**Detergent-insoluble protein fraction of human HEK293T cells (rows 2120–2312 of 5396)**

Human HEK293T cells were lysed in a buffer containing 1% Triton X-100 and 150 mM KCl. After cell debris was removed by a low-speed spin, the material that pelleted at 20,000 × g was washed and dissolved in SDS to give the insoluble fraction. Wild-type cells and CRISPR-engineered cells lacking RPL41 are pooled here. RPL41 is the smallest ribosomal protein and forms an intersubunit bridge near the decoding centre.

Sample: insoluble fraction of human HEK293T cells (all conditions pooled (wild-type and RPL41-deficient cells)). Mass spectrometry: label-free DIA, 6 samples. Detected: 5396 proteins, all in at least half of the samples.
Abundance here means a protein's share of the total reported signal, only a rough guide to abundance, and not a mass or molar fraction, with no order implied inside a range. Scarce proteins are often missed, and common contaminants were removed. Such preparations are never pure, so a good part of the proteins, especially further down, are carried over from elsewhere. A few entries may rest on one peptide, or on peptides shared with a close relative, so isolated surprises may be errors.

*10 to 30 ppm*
gene_name	protein
A2ML1	Alpha-2-macroglobulin-like protein 1
ABHD10	Palmitoyl-protein thioesterase ABHD10, mitochondrial
ABHD11	sn-1-specific diacylglycerol lipase ABHD11
ACACA	Acetyl-CoA carboxylase 1
AGO2	Protein argonaute-2
AIP	AH receptor-interacting protein
ALG8	Dolichyl pyrophosphate Glc1Man9GlcNAc2 alpha-1,3-glucosyltransferase
ANKHD1	Ankyrin repeat and KH domain-containing protein 1
AP2A1	AP-2 complex subunit alpha-1
APOE	Apolipoprotein E
ARFIP1	Arfaptin-1
ARHGEF2	Rho guanine nucleotide exchange factor 2
ASCC3	Activating signal cointegrator 1 complex subunit 3
ATP1B3	Sodium/potassium-transporting ATPase subunit beta-3
ATP6AP1	V-type proton ATPase subunit S1
BPNT1	3'(2'),5'-bisphosphate nucleotidase 1
BRD4	Bromodomain-containing protein 4
CACTIN	Splicing factor Cactin
CAPN2	Calpain-2 catalytic subunit
CARM1	Histone-arginine methyltransferase CARM1
CASK	Peripheral plasma membrane protein CASK
CASP8AP2	CASP8-associated protein 2
CBX4	E3 SUMO-protein ligase CBX4
CCNL1	Cyclin-L1
CDK12	Cyclin-dependent kinase 12
CDK2	Cyclin-dependent kinase 2
CDK5RAP1	Mitochondrial tRNA methylthiotransferase CDK5RAP1
CDK5RAP2	CDK5 regulatory subunit-associated protein 2
CENPI	Centromere protein I
CHD1L	Chromodomain-helicase-DNA-binding protein 1-like
CHMP2B	Charged multivesicular body protein 2b
CHMP3	Charged multivesicular body protein 3
CHUK	Inhibitor of nuclear factor kappa-B kinase subunit alpha
CLASP2	CLIP-associating protein 2
CPSF6	Cleavage and polyadenylation specificity factor subunit 6
CPVL	Probable serine carboxypeptidase CPVL
CRKL	Crk-like protein
CTCF	Transcriptional repressor CTCF
DACH1	Dachshund homolog 1
DCTN3	Dynactin subunit 3
DHX35	Probable ATP-dependent RNA helicase DHX35
DLG1	Disks large homolog 1
DNAAF5	Dynein axonemal assembly factor 5
DNMT3B	DNA (cytosine-5)-methyltransferase 3B
DPYSL2	Dihydropyrimidinase-related protein 2
DR1	Protein Dr1
EARS2	Nondiscriminating glutamyl-tRNA synthetase EARS2, mitochondrial
EBP	3-beta-hydroxysteroid-Delta(8),Delta(7)-isomerase
ECI1	Enoyl-CoA delta isomerase 1, mitochondrial
EIF4ENIF1	Eukaryotic translation initiation factor 4E transporter
ELMOD2	ELMO domain-containing protein 2
ENTR1	Endosome-associated-trafficking regulator 1
EPB41L3	Band 4.1-like protein 3
EPB41L5	Band 4.1-like protein 5
EPPK1	Epiplakin
ERO1A	ERO1-like protein alpha
ESCO2	N-acetyltransferase ESCO2
FAM50A	Protein FAM50A
FASTKD2	FAST kinase domain-containing protein 2, mitochondrial
FOXK1	Forkhead box protein K1
FOXRED2	FAD-dependent oxidoreductase domain-containing protein 2
GEMIN2	Gem-associated protein 2
GHITM	Growth hormone-inducible transmembrane protein
GPR180	Integral membrane protein GPR180
GPRASP2	G-protein coupled receptor-associated sorting protein 2
GPX1	Glutathione peroxidase 1
GPX8	Probable glutathione peroxidase 8
HEATR3	HEAT repeat-containing protein 3
HJURP	Holliday junction recognition protein
HMGCS1	Hydroxymethylglutaryl-CoA synthase, cytoplasmic
HOXA11	Homeobox protein Hox-A11
HOXA13	Homeobox protein Hox-A13
HOXB9	Homeobox protein Hox-B9
HSPA13	Heat shock 70 kDa protein 13
HSPBP1	Hsp70-binding protein 1
ICE1	Little elongation complex subunit 1
IKBIP	Inhibitor of nuclear factor kappa-B kinase-interacting protein
INTS1	Integrator complex subunit 1
IPO9	Importin-9
KAT8	Histone acetyltransferase KAT8
KGD4	Alpha-ketoglutarate dehydrogenase component 4
KIDINS220	Kinase D-interacting substrate of 220 kDa
KIF18A	Kinesin-like protein KIF18A
L3MBTL2	Lethal(3)malignant brain tumor-like protein 2
LARP1B	La-related protein 1B
LCOR	Ligand-dependent corepressor
LETM1	Mitochondrial proton/calcium exchanger protein
LYPLA1	Acyl-protein thioesterase 1
MAFG	Transcription factor MafG
MAP4	Microtubule-associated protein 4
MAP7D2	MAP7 domain-containing protein 2
MAZ	Myc-associated zinc finger protein
MBD1	Methyl-CpG-binding domain protein 1
MED20	Mediator of RNA polymerase II transcription subunit 20
MED4	Mediator of RNA polymerase II transcription subunit 4
MEPCE	7SK snRNA methylphosphate capping enzyme
METTL3	N(6)-adenosine-methyltransferase catalytic subunit METTL3
MFGE8	Lactadherin
MPST	3-mercaptopyruvate sulfurtransferase
MRI1	Methylthioribose-1-phosphate isomerase
MRPL17	Large ribosomal subunit protein bL17m
MRPL39	Large ribosomal subunit protein mL39
MTERF3	Transcription termination factor 3, mitochondrial
MYH7/MYH6	Myosin-7
MYO6	Unconventional myosin-VI
NANS	N-acetylneuraminate-9-phosphate synthase
NDUFB3	NADH dehydrogenase [ubiquinone] 1 beta subcomplex subunit 3
NDUFB5	NADH dehydrogenase [ubiquinone] 1 beta subcomplex subunit 5, mitochondrial
NEXN	Nexilin
NSMCE2	E3 SUMO-protein ligase NSE2
NUCB2	Nucleobindin-2
NUS1	Dehydrodolichyl diphosphate synthase complex subunit NUS1
ODF2	Outer dense fiber protein 2
OSBP	Oxysterol-binding protein 1
OXA1L	Mitochondrial inner membrane protein OXA1L
OXCT1	Succinyl-CoA:3-ketoacid coenzyme A transferase 1, mitochondrial
P4HA1	Prolyl 4-hydroxylase subunit alpha-1
PBK	Lymphokine-activated killer T-cell-originated protein kinase
PCGF6	Polycomb group RING finger protein 6
PCID2	PCI domain-containing protein 2
PDS5A	Sister chromatid cohesion protein PDS5 homolog A
PIP4K2C	Phosphatidylinositol 5-phosphate 4-kinase type-2 gamma
POLR1F	DNA-directed RNA polymerase I subunit RPA43
PPID	Peptidyl-prolyl cis-trans isomerase D
PRDM15	PR domain zinc finger protein 15
PREB	Guanine nucleotide-exchange factor SEC12
PRKAA1	5'-AMP-activated protein kinase catalytic subunit alpha-1
PRKACA	cAMP-dependent protein kinase catalytic subunit alpha
RAB18	Ras-related protein Rab-18
RAB21	Ras-related protein Rab-21
RAB23	Ras-related protein Rab-23
RAVER2	Ribonucleoprotein PTB-binding 2
RBM5	RNA-binding protein 5
RCOR3	REST corepressor 3
REEP5	Receptor expression-enhancing protein 5
RHOT2	Mitochondrial Rho GTPase 2
RNF169	E3 ubiquitin-protein ligase RNF169
ROCK2	Rho-associated protein kinase 2
RPAP3	RNA polymerase II-associated protein 3
RPS5	Small ribosomal subunit protein uS7
RRM2	Ribonucleoside-diphosphate reductase subunit M2
RTN4IP1	NAD(P)H oxidoreductase RTN4IP1, mitochondrial
RTRAF	RNA transcription, translation and transport factor protein
S100A2	Protein S100-A2
SACM1L	Phosphatidylinositol-3-phosphatase SAC1
SEC16A	Protein transport protein Sec16A
SEC23A	Protein transport protein Sec23A
SEPTIN9	Septin-9
SFXN2	Sideroflexin-2
SGTA	Small glutamine-rich tetratricopeptide repeat-containing protein alpha
SKIC3	Superkiller complex protein 3
SNX5	Sorting nexin-5
SPART	Spartin
SS18	Protein SSXT
STEAP3	Metalloreductase STEAP3
STUB1	E3 ubiquitin-protein ligase CHIP
SUPT4H1	Transcription elongation factor SPT4
TACO1	Translational activator of cytochrome c oxidase 1
TAF12	Transcription initiation factor TFIID subunit 12
TAF1C	TATA box-binding protein-associated factor RNA polymerase I subunit C
TAF6	Transcription initiation factor TFIID subunit 6
TBC1D4	TBC1 domain family member 4
TCEA1	Transcription elongation factor A protein 1
TEFM	Transcription elongation factor, mitochondrial
TENT2	Poly(A) RNA polymerase GLD2
THOC5	THO complex subunit 5
TIMMDC1	Complex I assembly factor TIMMDC1, mitochondrial
TIPRL	TIP41-like protein
TMCO1	Calcium load-activated calcium channel
TMEM70	Transmembrane protein 70, mitochondrial
TPM2	Tropomyosin beta chain
TTF2	Transcription termination factor 2
TXLNG	Gamma-taxilin
TYMS	Thymidylate synthase
UBR4	E3 ubiquitin-protein ligase UBR4
UCK2	Uridine-cytidine kinase 2
ULBP3	UL16-binding protein 3
UNC45A	Protein unc-45 homolog A
USP15	Ubiquitin carboxyl-terminal hydrolase 15
USP5	Ubiquitin carboxyl-terminal hydrolase 5
USP54	Ubiquitin carboxyl-terminal hydrolase 54
VAMP7	Vesicle-associated membrane protein 7
VRK1	Serine/threonine-protein kinase VRK1
WDR41	WD repeat-containing protein 41
WDR70	WD repeat-containing protein 70
WDR89	WD repeat-containing protein 89
WTAP	Pre-mRNA-splicing regulator WTAP
XRN1	5'-3' exoribonuclease 1
ZDHHC5	Palmitoyltransferase ZDHHC5
ZFC3H1	Zinc finger C3H1 domain-containing protein
ZKSCAN1	Zinc finger protein with KRAB and SCAN domains 1
ZKSCAN8	Zinc finger protein with KRAB and SCAN domains 8
ZNF397	Zinc finger protein 397